Proteome of cultured human skeletal muscle myotubes derived from vastus lateralis satellite cells (rows 1–210 of 2525)

Satellite cells isolated from biopsies of human vastus lateralis muscle were expanded and then differentiated for 7 days into multinucleated myotubes. During the last 2 days the myotubes received either control medium or medium mixed with conditioned medium from osteoblast-like cells, and whole-cell lysates were analysed. This page combines both conditions to describe the general protein content of the myotubes.

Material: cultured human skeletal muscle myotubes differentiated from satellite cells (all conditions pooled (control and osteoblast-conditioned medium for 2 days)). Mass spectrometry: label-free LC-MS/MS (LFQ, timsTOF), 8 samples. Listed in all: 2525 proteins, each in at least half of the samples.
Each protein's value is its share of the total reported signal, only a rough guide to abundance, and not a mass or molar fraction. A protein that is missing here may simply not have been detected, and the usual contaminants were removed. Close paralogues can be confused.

Actin, alpha cardiac muscle 1 (ACTC1) [P68032]: 30000 ppm; Actin, cytoplasmic 1 (ACTB) [P60709]: 25000 ppm; Vimentin (VIM) [P08670]: 20000 ppm; Desmin (DES) [P17661]: 16000 ppm; Annexin A2 (ANXA2/ANXA2P2) [P07355]: 13000 ppm; Tropomyosin beta chain (TPM2) [P07951]: 13000 ppm; Glyceraldehyde-3-phosphate dehydrogenase (GAPDH) [P04406]: 10000 ppm; Putative elongation factor 1-alpha-like 3 (EEF1A1P5/EEF1A1) [Q5VTE0]: 9600 ppm; Tubulin alpha-1B chain (TUBA1B) [P68363]: 9000 ppm; Histone H4 (H4C1) [P62805]: 8800 ppm; Histone H2A type 2-C (H2AC20/H2AC18) [Q16777]: 8200 ppm; Serpin H1 (SERPINH1) [P50454]: 8200 ppm; Endoplasmic reticulum chaperone BiP (HSPA5) [P11021]: 7500 ppm; Myosin light chain 6B (MYL6B) [P14649]: 7500 ppm; Nesprin-1 (SYNE1) [Q8NF91]: 6900 ppm; Histone H2B type 1-N (H2BC15) [Q99877]: 6800 ppm; Tubulin beta chain (TUBB) [P07437]: 6000 ppm; ATP synthase F(1) complex subunit beta, mitochondrial (ATP5F1B) [P06576]: 5700 ppm; Histone H3.3 (H3-3A/H3C1/H3-4/…) [P84243]: 5400 ppm; Prelamin-A/C (LMNA) [P02545]: 5200 ppm; Pyruvate kinase PKM (PKM) [P14618]: 5200 ppm; Actin, cytoplasmic 2 (ACTG1) [P63261]: 4900 ppm; Protein disulfide-isomerase (P4HB) [P07237]: 4700 ppm.
Tubulin beta-4B chain (TUBB4B) [P68371]: 4600 ppm; Nestin (NES) [P48681]: 4500 ppm; Reticulon-4 (RTN4) [Q9NQC3]: 4400 ppm; Myosin-9 (MYH9) [P35579]: 4200 ppm; Solute carrier family 25 member 3 (SLC25A3) [Q00325]: 4100 ppm; Galectin-1 (LGALS1) [P09382]: 4100 ppm; L-lactate dehydrogenase A chain (LDHA) [P00338]: 4000 ppm; ATP synthase F(1) complex subunit alpha, mitochondrial (ATP5F1A) [P25705]: 3800 ppm; Myosin-3 (MYH3) [P11055]: 3800 ppm; Protein disulfide-isomerase A3 (PDIA3) [P30101]: 3700 ppm; Cofilin-1 (CFL1) [P23528]: 3700 ppm; Tropomyosin alpha-1 chain (TPM1) [P09493]: 3600 ppm; Cathepsin D (CTSD) [P07339]: 3500 ppm; Heat shock cognate 71 kDa protein (HSPA8) [P11142]: 3500 ppm; Fructose-bisphosphate aldolase A (ALDOA) [P04075]: 3500 ppm; Thymosin beta-4 (TMSB4X) [P62328]: 3400 ppm; Endoplasmin (HSP90B1) [P14625]: 3300 ppm; Large ribosomal subunit protein P1 (RPLP1) [P05386]: 3300 ppm; Heat shock protein beta-1 (HSPB1) [P04792]: 3200 ppm; Filamin-C (FLNC) [Q14315]: 3100 ppm; Alpha-enolase (ENO1) [P06733]: 3000 ppm; Calreticulin (CALR) [P27797]: 3000 ppm; Fibronectin (FN1) [P02751]: 2800 ppm.
Protein disulfide-isomerase A6 (PDIA6) [Q15084]: 2800 ppm; Myosin light chain 4 (MYL4) [P12829]: 2700 ppm; Thymosin beta-10 (TMSB10) [P63313]: 2600 ppm; Myosin-7 (MYH7) [P12883]: 2500 ppm; Profilin-1 (PFN1) [P07737]: 2500 ppm; Annexin A5 (ANXA5) [P08758]: 2400 ppm; Tubulin alpha-1A chain (TUBA1A/TUBA3D/TUBA3C/…) [Q71U36]: 2400 ppm; Filamin-A (FLNA) [P21333]: 2300 ppm; Cytoskeleton-associated protein 4 (CKAP4) [Q07065]: 2300 ppm; Integrin beta-1 (ITGB1) [P05556]: 2300 ppm; Nidogen-1 (NID1) [P14543]: 2300 ppm; Peptidyl-prolyl cis-trans isomerase A (PPIA) [P62937]: 2300 ppm; 60 kDa heat shock protein, mitochondrial (HSPD1) [P10809]: 2200 ppm; Plectin (PLEC) [Q15149]: 2200 ppm; Malate dehydrogenase, mitochondrial (MDH2) [P40926]: 2200 ppm; Annexin A1 (ANXA1) [P04083]: 2200 ppm; Stress-70 protein, mitochondrial (HSPA9) [P38646]: 2200 ppm; Tropomyosin alpha-4 chain (TPM4) [P67936]: 2200 ppm; Neuroblast differentiation-associated protein AHNAK (AHNAK) [Q09666]: 2200 ppm; Troponin C, slow skeletal and cardiac muscles (TNNC1) [P63316]: 2200 ppm; Troponin I, slow skeletal muscle (TNNI1) [P19237]: 2100 ppm; Large ribosomal subunit protein eL18 (RPL18) [Q07020]: 2000 ppm; Caldesmon (CALD1) [Q05682]: 2000 ppm.
Ubiquitin-ribosomal protein eS31 fusion protein (RPS27A/UBA52/UBB/…) [P62979]: 2000 ppm; Large ribosomal subunit protein uL5 (RPL11) [P62913]: 1900 ppm; Large ribosomal subunit protein uL30 (RPL7) [P18124]: 1900 ppm; Heterogeneous nuclear ribonucleoproteins C1/C2 (HNRNPC/HNRNPCL1/HNRNPCL2) [P07910]: 1900 ppm; Caveolae-associated protein 1 (CAVIN1) [Q6NZI2]: 1900 ppm; Peroxiredoxin-6 (PRDX6) [P30041]: 1900 ppm; Heterogeneous nuclear ribonucleoproteins A2/B1 (HNRNPA2B1) [P22626]: 1900 ppm; Non-selective voltage-gated ion channel VDAC1 (VDAC1) [P21796]: 1800 ppm; Small ribosomal subunit protein uS13 (RPS18) [P62269]: 1800 ppm; Histone H1.5 (H1-5) [P16401]: 1800 ppm; Neural cell adhesion molecule 1 (NCAM1) [P13591]: 1800 ppm; Calnexin (CANX) [P27824]: 1800 ppm; Peroxiredoxin-1 (PRDX1) [Q06830]: 1800 ppm; Heat shock protein HSP 90-beta (HSP90AB1) [P08238]: 1800 ppm; Non-selective voltage-gated ion channel VDAC2 (VDAC2) [P45880]: 1800 ppm; Heterogeneous nuclear ribonucleoprotein A1 (HNRNPA1/HNRNPA1L2) [P09651]: 1800 ppm; Small ribosomal subunit protein uS3 (RPS3) [P23396]: 1700 ppm; ATP synthase peripheral stalk subunit d, mitochondrial (ATP5PD) [O75947]: 1700 ppm; Peptidyl-prolyl cis-trans isomerase B (PPIB) [P23284]: 1700 ppm; Large ribosomal subunit protein eL29 (RPL29) [P47914]: 1700 ppm; Small ribosomal subunit protein eS8 (RPS8) [P62241]: 1700 ppm; Alpha-actinin-1 (ACTN1) [P12814]: 1700 ppm; Small ribosomal subunit protein uS9 (RPS16) [P62249]: 1700 ppm.
Nucleophosmin (NPM1) [P06748]: 1600 ppm; Metallothionein-2 (MT2A) [P02795]: 1600 ppm; Alpha-actinin-2 (ACTN2) [P35609]: 1600 ppm; Vesicle-trafficking protein SEC22b (SEC22B) [O75396]: 1600 ppm; NADH-cytochrome b5 reductase 3 (CYB5R3) [P00387]: 1500 ppm; Collagen alpha-1(I) chain (COL1A1) [P02452]: 1500 ppm; Aminopeptidase N (ANPEP) [P15144]: 1500 ppm; Elongation factor 1-delta (EEF1D) [P29692]: 1500 ppm; Elongation factor 2 (EEF2) [P13639]: 1500 ppm; Protein S100-A10 (S100A10) [P60903]: 1500 ppm; Histone H1.2 (H1-2) [P16403]: 1500 ppm; Synaptopodin-2 (SYNPO2) [Q9UMS6]: 1500 ppm; Large ribosomal subunit protein uL3 (RPL3) [P39023]: 1500 ppm; Transgelin (TAGLN) [Q01995]: 1500 ppm; Caveolin-1 (CAV1) [Q03135]: 1400 ppm; Procollagen-lysine,2-oxoglutarate 5-dioxygenase 2 (PLOD2) [O00469]: 1400 ppm; 10 kDa heat shock protein, mitochondrial (HSPE1) [P61604]: 1400 ppm; Clathrin heavy chain 1 (CLTC) [Q00610]: 1400 ppm; Heterogeneous nuclear ribonucleoprotein H (HNRNPH1) [P31943]: 1400 ppm; Myosin light chain 1/3, skeletal muscle isoform (MYL1) [P05976]: 1400 ppm; Perilipin-3 (PLIN3) [O60664]: 1400 ppm; Large ribosomal subunit protein eL14 (RPL14) [P50914]: 1400 ppm; Thioredoxin-dependent peroxide reductase, mitochondrial (PRDX3) [P30048]: 1400 ppm.
Large ribosomal subunit protein uL14 (RPL23) [P62829]: 1400 ppm; Small ribosomal subunit protein uS2 (RPSA) [P08865]: 1300 ppm; CD81 antigen (CD81) [P60033]: 1300 ppm; Cathepsin B (CTSB) [P07858]: 1300 ppm; 14-3-3 protein gamma (YWHAG) [P61981]: 1300 ppm; Large ribosomal subunit protein eL19 (RPL19) [P84098]: 1300 ppm; Thioredoxin domain-containing protein 5 (TXNDC5) [Q8NBS9]: 1300 ppm; Large ribosomal subunit protein uL10 (RPLP0/RPLP0P6) [P05388]: 1300 ppm; 14-3-3 protein zeta/delta (YWHAZ) [P63104]: 1300 ppm; Flotillin-2 (FLOT2) [Q14254]: 1300 ppm; Lysosome-associated membrane glycoprotein 1 (LAMP1) [P11279]: 1300 ppm; Tubulin beta-6 chain (TUBB6) [Q9BUF5]: 1300 ppm; Dolichyl-diphosphooligosaccharide--protein glycosyltransferase subunit 1 (RPN1) [P04843]: 1300 ppm; Heterogeneous nuclear ribonucleoprotein U (HNRNPU) [Q00839]: 1300 ppm; Elongation factor 1-gamma (EEF1G) [P26641]: 1300 ppm; ADP/ATP translocase 3 (SLC25A6) [P12236]: 1300 ppm; Small ribosomal subunit protein eS7 (RPS7) [P62081]: 1300 ppm; Ribosome-binding protein 1 (RRBP1) [Q9P2E9]: 1200 ppm; Trifunctional enzyme subunit alpha, mitochondrial (HADHA) [P40939]: 1200 ppm; Nucleoside diphosphate kinase B (NME2/NME1) [P22392]: 1200 ppm; Ras-related protein Rab-1A (RAB1A) [P62820]: 1200 ppm; Prosaposin (PSAP) [P07602]: 1200 ppm; Collagen alpha-1(VI) chain (COL6A1) [P12109]: 1200 ppm.
Protein disulfide-isomerase A4 (PDIA4) [P13667]: 1200 ppm; Transitional endoplasmic reticulum ATPase (VCP) [P55072]: 1200 ppm; Histone H2A type 1-C (H2AC6/H2AC25/H2AC4) [Q93077]: 1200 ppm; Annexin A6 (ANXA6) [P08133]: 1200 ppm; Phosphoglycerate mutase 1 (PGAM1/PGAM2/PGAM4) [P18669]: 1200 ppm; Citrate synthase, mitochondrial (CS) [O75390]: 1100 ppm; Kinesin-like protein KIF2A (KIF2A) [O00139]: 1100 ppm; Pituitary tumor-transforming gene 1 protein-interacting protein (PTTG1IP) [P53801]: 1100 ppm; Isocitrate dehydrogenase [NADP], mitochondrial (IDH2) [P48735]: 1100 ppm; Phosphoglycerate kinase 1 (PGK1) [P00558]: 1100 ppm; Tripartite motif-containing protein 72 (TRIM72) [Q6ZMU5]: 1100 ppm; Moesin (MSN) [P26038]: 1100 ppm; Heterogeneous nuclear ribonucleoprotein K (HNRNPK) [P61978]: 1100 ppm; Guanine nucleotide-binding protein G(I)/G(S)/G(T) subunit beta-1 (GNB1) [P62873]: 1100 ppm; Protein kinase C and casein kinase substrate in neurons protein 1 (PACSIN1) [Q9BY11]: 1100 ppm, found in 6 of 8; Synaptic vesicle membrane protein VAT-1 homolog (VAT1) [Q99536]: 1100 ppm; Large ribosomal subunit protein eL27 (RPL27) [P61353]: 1100 ppm; Tropomyosin alpha-3 chain (TPM3) [P06753]: 1100 ppm; Brain acid soluble protein 1 (BASP1) [P80723]: 1100 ppm; Gelsolin (GSN) [P06396]: 1100 ppm; Myosin regulatory light chain 11 (MYL11) [Q96A32]: 1100 ppm; Large ribosomal subunit protein eL6 (RPL6) [Q02878]: 1100 ppm; ATP synthase peripheral stalk subunit b, mitochondrial (ATP5PB) [P24539]: 1100 ppm.
Thy-1 membrane glycoprotein (THY1) [P04216]: 1100 ppm; Calumenin (CALU) [O43852]: 1100 ppm; Large ribosomal subunit protein uL11 (RPL12) [P30050]: 1100 ppm; Prohibitin-2 (PHB2) [Q99623]: 1100 ppm; Interleukin enhancer-binding factor 3 (ILF3) [Q12906]: 1100 ppm; Leucine-rich repeat-containing protein 59 (LRRC59) [Q96AG4]: 1100 ppm; Ras-related protein Rab-6A (RAB6A) [P20340]: 1100 ppm; Troponin T, fast skeletal muscle (TNNT3) [P45378]: 1000 ppm; Actin, alpha skeletal muscle (ACTA1) [P68133]: 1000 ppm; Peptidyl-prolyl cis-trans isomerase FKBP10 (FKBP10) [Q96AY3]: 1000 ppm; Large ribosomal subunit protein uL13 (RPL13A) [P40429]: 1000 ppm; Alpha-crystallin B chain (CRYAB) [P02511]: 1000 ppm; CD59 glycoprotein (CD59) [P13987]: 1000 ppm; Prohibitin 1 (PHB1) [P35232]: 1000 ppm; Large ribosomal subunit protein eL8 (RPL7A) [P62424]: 1000 ppm; Histone H2B type 1-B (H2BC3) [P33778]: 1000 ppm; Glutathione S-transferase P (GSTP1) [P09211]: 1000 ppm; NADH-cytochrome b5 reductase 1 (CYB5R1) [Q9UHQ9]: 1000 ppm; Tubulin beta-8 chain (TUBB8) [Q3ZCM7]: 1000 ppm; Nexilin (NEXN) [Q0ZGT2]: 1000 ppm; Heterogeneous nuclear ribonucleoprotein D0 (HNRNPD) [Q14103]: 990 ppm; Thrombospondin-1 (THBS1) [P07996]: 980 ppm; Chloride intracellular channel protein 1 (CLIC1) [O00299]: 970 ppm.
Large ribosomal subunit protein uL6 (RPL9) [Q5IFJ7]: 960 ppm; Transforming protein RhoA (RHOA) [P61586]: 960 ppm; Large ribosomal subunit protein uL4 (RPL4) [P36578]: 960 ppm; Fumarate hydratase, mitochondrial (FH) [P07954]: 960 ppm; ADP-ribosylation factor 4 (ARF4) [P18085]: 960 ppm; 14-3-3 protein epsilon (YWHAE) [P62258]: 940 ppm; T-complex protein 1 subunit gamma (CCT3) [P49368]: 940 ppm; Triosephosphate isomerase (TPI1) [P60174]: 930 ppm; Nucleolin (NCL) [P19338]: 910 ppm; Myeloid-associated differentiation marker (MYADM) [Q96S97]: 910 ppm; Dolichyl-diphosphooligosaccharide--protein glycosyltransferase subunit 2 (RPN2) [P04844]: 910 ppm; Alpha-actinin-4 (ACTN4) [O43707]: 910 ppm; Large ribosomal subunit protein eL13 (RPL13) [P26373]: 910 ppm; Small ribosomal subunit protein uS15 (RPS13) [P62277]: 900 ppm; Small ribosomal subunit protein eS19 (RPS19) [P39019]: 900 ppm; Peroxiredoxin-5, mitochondrial (PRDX5) [P30044]: 890 ppm; Drebrin (DBN1) [Q16643]: 890 ppm; Neutral alpha-glucosidase AB (GANAB) [Q14697]: 890 ppm; Glutamate dehydrogenase 1, mitochondrial (GLUD1/GLUD2) [P00367]: 890 ppm; Septin-11 (SEPTIN11) [Q9NVA2]: 890 ppm; CD44 antigen (CD44) [P16070]: 890 ppm; Actin-related protein 3 (ACTR3) [P61158]: 880 ppm; SPARC (SPARC) [P09486]: 880 ppm.
Small ribosomal subunit protein eS1 (RPS3A) [P61247]: 870 ppm; Elongation factor 1-beta (EEF1B2) [P24534]: 870 ppm; Small ribosomal subunit protein eS12 (RPS12) [P25398]: 870 ppm.

Contractile and sarcomere-related proteins rank high, including cardiac alpha-actin, desmin, tropomyosin beta, filamin-C and the embryonic and slow myosin heavy chains MYH3 and MYH7. This pattern fits immature cultured myotubes rather than adult muscle fibres. Vimentin and nestin are also prominent, with vimentin ranking above desmin. This is consistent with a mixed culture that still contains unfused or immature myogenic cells and possibly fibroblasts. The eight samples come from only four donors, each measured under both conditions, so they are not eight independent individuals.